**Chlamydomonas reinhardtii CHLRE_17g708100v5 – Hypoxanthine phosphoribosyltransferase**

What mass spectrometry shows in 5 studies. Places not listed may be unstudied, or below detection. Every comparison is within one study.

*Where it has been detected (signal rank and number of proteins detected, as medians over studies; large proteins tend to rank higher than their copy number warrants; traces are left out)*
- cultured cells | rank 1800 of 5300 (4 studies, 1700 to 1900)

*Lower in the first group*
- high light for 24 h vs normal light [Chlamydomonas reinhardtii cells grown photoautotrophically in TP medium (strains CC-124, CC-125 and CC-4375 IFT46::YFP)]: quantified only in normal light (n=12)
- very low CO2 (24 h) vs high CO2, in wild type [Chlamydomonas reinhardtii CC-4349 cells grown photoautotrophically]: 1.9x (n=6)